Amino acids and related metabolites in blood plasma of rats on a normal diet

Rats were kept on a standard diet for three weeks as the control for a study of sugar and artificial sweetener diets, then plasma was taken by cardiac puncture. A targeted LC-MS/MS panel measured amino acids and amino acid derivatives, including taurine, methylhistidines and the histidine dipeptides carnosine and anserine.

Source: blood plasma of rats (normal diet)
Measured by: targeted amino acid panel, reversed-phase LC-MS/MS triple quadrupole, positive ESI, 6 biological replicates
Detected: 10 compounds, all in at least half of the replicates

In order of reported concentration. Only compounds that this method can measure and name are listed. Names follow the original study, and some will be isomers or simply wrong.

Arginine
Asparagine
Taurine
Histidine
Hydroxyproline
Phosphoethanolamine
3-Methylhistidine
1-Methylhistidine
Carnosine
Anserine

Arginine ranks highest, followed by asparagine, taurine and histidine. The histidine-containing dipeptides carnosine and anserine sit near the bottom, which fits their storage mainly in skeletal muscle rather than in circulation.